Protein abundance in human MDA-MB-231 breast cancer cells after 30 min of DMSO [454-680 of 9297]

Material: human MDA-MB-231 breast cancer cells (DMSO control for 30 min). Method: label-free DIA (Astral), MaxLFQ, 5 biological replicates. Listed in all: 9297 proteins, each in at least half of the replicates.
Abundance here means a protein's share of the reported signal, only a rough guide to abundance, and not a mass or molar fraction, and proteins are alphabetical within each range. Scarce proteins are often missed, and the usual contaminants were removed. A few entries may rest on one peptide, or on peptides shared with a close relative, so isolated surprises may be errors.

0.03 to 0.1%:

| Gene | Protein |
| --- | --- |
| ACAT1 | Acetyl-CoA acetyltransferase, mitochondrial |
| ACTR2 | Actin-related protein 2 |
| ACTR3 | Actin-related protein 3 |
| AHSA1 | Activator of 90 kDa heat shock protein ATPase homolog 1 |
| ANP32E | Acidic leucine-rich nuclear phosphoprotein 32 family member E |
| ARL6IP1 | ADP-ribosylation factor-like protein 6-interacting protein 1 |
| ARPC3 | Actin-related protein 2/3 complex subunit 3 |
| CAPRIN1 | Caprin-1 |
| CCDC43 | Coiled-coil domain-containing protein 43 |
| CDK1 | Cyclin-dependent kinase 1 |
| CLTA | Clathrin light chain A |
| CNBP | CCHC-type zinc finger nucleic acid binding protein |
| CNDP2 | Cytosolic non-specific dipeptidase |
| COPA | Coatomer subunit alpha |
| COPE | Coatomer subunit epsilon |
| COPZ1 | Coatomer subunit zeta-1 |
| CSNK2B | Casein kinase II subunit beta |
| DDOST | Dolichyl-diphosphooligosaccharide--protein glycosyltransferase 48 kDa subunit |
| DDX1 | ATP-dependent RNA helicase DDX1 |
| DDX3X | ATP-dependent RNA helicase DDX3X |
| DNAJA1 | DnaJ homolog subfamily A member 1 |
| DYNC1H1 | Cytoplasmic dynein 1 heavy chain 1 |
| DYNLL1 | Dynein light chain 1, cytoplasmic |
| DYNLRB1 | Dynein light chain roadblock-type 1 |
| EBP | 3-beta-hydroxysteroid-Delta(8),Delta(7)-isomerase |
| EIF3B | Eukaryotic translation initiation factor 3 subunit B |
| EIF3H | Eukaryotic translation initiation factor 3 subunit H |
| EIF3I | Eukaryotic translation initiation factor 3 subunit I |
| EIF3M | Eukaryotic translation initiation factor 3 subunit M |
| EIF4A2 | Eukaryotic initiation factor 4A-II |
| EPHX1 | Epoxide hydrolase 1 |
| FAU | Ubiquitin-like FUBI-ribosomal protein eS30 fusion protein |
| G3BP2 | Ras GTPase-activating protein-binding protein 2 |
| GBE1 | 1,4-alpha-glucan-branching enzyme |
| GRHPR | Glyoxylate reductase/hydroxypyruvate reductase |
| GSPT2 | Eukaryotic peptide chain release factor GTP-binding subunit ERF3B |
| GSTM3 | Glutathione S-transferase Mu 3 |
| HM13 | Signal peptide peptidase |
| HMGA1 | High mobility group protein HMG-I/HMG-Y |
| HNRNPA0 | Heterogeneous nuclear ribonucleoprotein A0 |
| HNRNPH2 | Heterogeneous nuclear ribonucleoprotein H2 |
| HPRT1 | Hypoxanthine-guanine phosphoribosyltransferase |
| HSD17B12 | Very-long-chain 3-oxoacyl-CoA reductase |
| ILF3 | Interleukin enhancer-binding factor 3 |
| IMMT | MICOS complex subunit MIC60 |
| IPO7 | Importin-7 |
| JPT1 | Jupiter microtubule associated homolog 1 |
| KHSRP | Far upstream element-binding protein 2 |
| LMAN1 | Protein ERGIC-53 |
| LRPPRC | Leucine-rich PPR motif-containing protein, mitochondrial |
| MAT2A | S-adenosylmethionine synthase isoform type-2 |
| MTHFD1 | C-1-tetrahydrofolate synthase, cytoplasmic |
| MVP | Major vault protein |
| MYCBP | c-Myc-binding protein |
| MYOF | Myoferlin |
| NASP | Nuclear autoantigenic sperm protein |
| NONO | Non-POU domain-containing octamer-binding protein |
| NUDT5 | ADP-sugar pyrophosphatase |
| OLA1 | Obg-like ATPase 1 |
| PARN | Poly(A)-specific ribonuclease PARN |
| PCBP2 | Poly(rC)-binding protein 2 |
| PDCD5 | Programmed cell death protein 5 |
| POLD1 | DNA polymerase delta catalytic subunit |
| POLR1C | DNA-directed RNA polymerases I and III subunit RPAC1 |
| PPIL1 | Peptidyl-prolyl cis-trans isomerase-like 1 |
| PPME1 | Protein phosphatase methylesterase 1 |
| PRDX4 | Peroxiredoxin-4 |
| PSMC1 | 26S proteasome regulatory subunit 4 |
| PSMD3 | 26S proteasome non-ATPase regulatory subunit 3 |
| PSMD7 | 26S proteasome non-ATPase regulatory subunit 7 |
| PYGM | Glycogen phosphorylase, muscle form |
| RAB14 | Ras-related protein Rab-14 |
| RAC1 | Ras-related C3 botulinum toxin substrate 1 |
| RALY | RNA-binding protein Raly |
| RBMX | RNA-binding motif protein, X chromosome |
| RPL23 | Large ribosomal subunit protein uL14 |
| RPL27 | Large ribosomal subunit protein eL27 |
| RPL35 | Large ribosomal subunit protein uL29 |
| RPL35A | Large ribosomal subunit protein eL33 |
| RPL36 | Large ribosomal subunit protein eL36 |
| RPN1 | Dolichyl-diphosphooligosaccharide--protein glycosyltransferase subunit 1 |
| RPS16 | Small ribosomal subunit protein uS9 |
| RRBP1 | Ribosome-binding protein 1 |
| SBDS | Ribosome maturation protein SBDS |
| SLC3A2 | Amino acid transporter heavy chain SLC3A2 |
| SNU13 | NHP2-like protein 1 |
| SPTBN1 | Spectrin beta chain, non-erythrocytic 1 |
| SRP9 | Signal recognition particle 9 kDa protein |
| SUMO2 | Small ubiquitin-related modifier 2 |
| TUFM | Elongation factor Tu, mitochondrial |
| TXNDC17 | Thioredoxin domain-containing protein 17 |
| UBE2I | SUMO-conjugating enzyme UBC9 |
| UBE2L3 | Ubiquitin-conjugating enzyme E2 L3 |
| VBP1 | Prefoldin subunit 3 |
| VDAC2 | Non-selective voltage-gated ion channel VDAC2 |

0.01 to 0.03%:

| Symbol | Description |
| --- | --- |
| ABCE1 | ATP-binding cassette sub-family E member 1 |
| ADGRE5 | Adhesion G protein-coupled receptor E5 |
| ADH5 | Alcohol dehydrogenase class-3 |
| AIMP1 | Aminoacyl tRNA synthase complex-interacting multifunctional protein 1 |
| AK2 | Adenylate kinase 2, mitochondrial |
| ALDOC | Fructose-bisphosphate aldolase C |
| ANXA4 | Annexin A4 |
| AP1B1 | AP-1 complex subunit beta-1 |
| AP2A1 | AP-2 complex subunit alpha-1 |
| ATL3 | Atlastin-3 |
| ATP1B1 | Sodium/potassium-transporting ATPase subunit beta-1 |
| ATP1B3 | Sodium/potassium-transporting ATPase subunit beta-3 |
| ATP5MF | ATP synthase F(0) complex subunit f, mitochondrial |
| BAG2 | BAG family molecular chaperone regulator 2 |
| BCCIP | BRCA2 and CDKN1A-interacting protein |
| CALD1 | Caldesmon |
| CAPN1 | Calpain-1 catalytic subunit |
| CAPZA2 | F-actin-capping protein subunit alpha-2 |
| CD74 | HLA class II histocompatibility antigen gamma chain |
| CORO1C | Coronin-1C |
| CPOX | Oxygen-dependent coproporphyrinogen-III oxidase, mitochondrial |
| CTTN | Src substrate cortactin |
| DARS1 | Aspartate--tRNA ligase, cytoplasmic |
| DEK | Protein DEK |
| DLD | Dihydrolipoyl dehydrogenase, mitochondrial |
| DNAJB11 | DnaJ homolog subfamily B member 11 |
| DNM2 | Dynamin-2 |
| DPP3 | Dipeptidyl peptidase 3 |
| DYNC1LI1 | Cytoplasmic dynein 1 light intermediate chain 1 |
| ECHS1 | Enoyl-CoA hydratase, mitochondrial |
| EIF1AY | Eukaryotic translation initiation factor 1A, Y-chromosomal |
| EIF2S1 | Eukaryotic translation initiation factor 2 subunit 1 |
| EIF2S2 | Eukaryotic translation initiation factor 2 subunit 2 |
| EIF4G1 | Eukaryotic translation initiation factor 4 gamma 1 |
| ERH | Enhancer of rudimentary homolog |
| ESD | S-formylglutathione hydrolase |
| EWSR1 | RNA-binding protein EWS |
| FAM114A1 | Protein NOXP20 |
| FH | Fumarate hydratase, mitochondrial |
| FKBP2 | Peptidyl-prolyl cis-trans isomerase FKBP2 |
| GART | Trifunctional purine biosynthetic protein adenosine-3 |
| GGCT | Gamma-glutamylcyclotransferase |
| GOT1 | Aspartate aminotransferase, cytoplasmic |
| GSTM4 | Glutathione S-transferase Mu 4 |
| H1-0 | Histone H1.0 |
| H1-5 | Histone H1.5 |
| H2AC21 | Histone H2A type 2-B |
| H3-7 | Histone H3-7 |
| HADH | Hydroxyacyl-coenzyme A dehydrogenase, mitochondrial |
| HARS1 | Histidine--tRNA ligase, cytoplasmic |
| HMGB3 | High mobility group protein B3 |
| HNRNPUL2 | Heterogeneous nuclear ribonucleoprotein U-like protein 2 |
| HSPH1 | Heat shock protein 105 kDa |
| IARS1 | Isoleucine--tRNA ligase, cytoplasmic |
| KPNA2 | Importin subunit alpha-1 |
| LAMP1 | Lysosome-associated membrane glycoprotein 1 |
| LMAN2 | Vesicular integral-membrane protein VIP36 |
| LSM8 | U6 snRNA-associated Sm-like protein LSm8 |
| MCTS1 | Malignant T-cell-amplified sequence 1 |
| MTCH2 | Mitochondrial carrier homolog 2 |
| MYO1C | Unconventional myosin-Ic |
| NPEPPS | Puromycin-sensitive aminopeptidase |
| OAT | Ornithine aminotransferase, mitochondrial |
| OTUB1 | Ubiquitin thioesterase OTUB1 |
| PAFAH1B3 | Platelet-activating factor acetylhydrolase IB subunit alpha1 |
| PARP1 | Poly [ADP-ribose] polymerase 1 |
| PDHB | Pyruvate dehydrogenase E1 component subunit beta, mitochondrial |
| PFDN2 | Prefoldin subunit 2 |
| PFKL | ATP-dependent 6-phosphofructokinase, liver type |
| PGM1 | Phosphoglucomutase-1 |
| PGM2 | Phosphopentomutase |
| PHB2 | Prohibitin-2 |
| PHPT1 | 14 kDa phosphohistidine phosphatase |
| PPP1CB | Serine/threonine-protein phosphatase PP1-beta catalytic subunit |
| PPP2CA | Serine/threonine-protein phosphatase 2A catalytic subunit alpha isoform |
| PPP2CB | Serine/threonine-protein phosphatase 2A catalytic subunit beta isoform |
| PRKDC | DNA-dependent protein kinase catalytic subunit |
| PSMA1 | Proteasome subunit alpha type-1 |
| PSMA4 | Proteasome subunit alpha type-4 |
| PSMB4 | Proteasome subunit beta type-4 |
| PSMC2 | 26S proteasome regulatory subunit 7 |
| PSMC3 | 26S proteasome regulatory subunit 6A |
| PSMC6 | 26S proteasome regulatory subunit 10B |
| PSMD11 | 26S proteasome non-ATPase regulatory subunit 11 |
| PSMD13 | 26S proteasome non-ATPase regulatory subunit 13 |
| PSMD4 | 26S proteasome non-ATPase regulatory subunit 4 |
| QARS1 | Glutamine--tRNA ligase |
| RAB11B | Ras-related protein Rab-11B |
| RAB5C | Ras-related protein Rab-5C |
| RAB7A | Ras-related protein Rab-7a |
| RBM8A | RNA-binding protein 8A |
| RHOA | Transforming protein RhoA |
| RPA3 | Replication protein A 14 kDa subunit |
| RPL13A | Large ribosomal subunit protein uL13 |
| RPL30 | Large ribosomal subunit protein eL30 |
| RPL34 | Large ribosomal subunit protein eL34 |
| RTCB | RNA-splicing ligase RtcB homolog |
| RTRAF | RNA transcription, translation and transport factor protein |
| SEC61B | Protein transport protein Sec61 subunit beta |
| SEPTIN7 | Septin-7 |
| SF3B2 | Splicing factor 3B subunit 2 |
| SF3B4 | Splicing factor 3B subunit 4 |
| SFXN3 | Sideroflexin-3 |
| SHMT2 | Serine hydroxymethyltransferase, mitochondrial |
| SKP1 | S-phase kinase-associated protein 1 |
| SLIRP | SRA stem-loop-interacting RNA-binding protein, mitochondrial |
| SMS | Spermine synthase |
| SNRPC | U1 small nuclear ribonucleoprotein C |
| SP100 | Nuclear autoantigen Sp-100 |
| SQSTM1 | Sequestosome-1 |
| SRP14 | Signal recognition particle 14 kDa protein |
| SYPL1 | Synaptophysin-like protein 1 |
| TECR | Very-long-chain enoyl-CoA reductase |
| THRAP3 | Thyroid hormone receptor-associated protein 3 |
| TMSB4X | Thymosin beta-4 |
| TMX1 | Thioredoxin-related transmembrane protein 1 |
| TNPO1 | Transportin-1 |
| U2AF2 | Splicing factor U2AF 65 kDa subunit |
| UBE2D1 | Ubiquitin-conjugating enzyme E2 D1 |
| UBE2D3 | Ubiquitin-conjugating enzyme E2 D3 |
| UBQLN1 | Ubiquilin-1 |
| UGDH | UDP-glucose 6-dehydrogenase |
| UGP2 | UTP--glucose-1-phosphate uridylyltransferase |
| UQCRC1 | Cytochrome b-c1 complex subunit 1, mitochondrial |
| UQCRC2 | Cytochrome b-c1 complex subunit 2, mitochondrial |
| VAMP2 | Vesicle-associated membrane protein 2 |
| VAMP8 | Vesicle-associated membrane protein 8 |
| VARS1 | Valine--tRNA ligase |
| VAT1 | Synaptic vesicle membrane protein VAT-1 homolog |
| XPO1 | Exportin-1 |
| YWHAH | 14-3-3 protein eta |
| ZYX | Zyxin |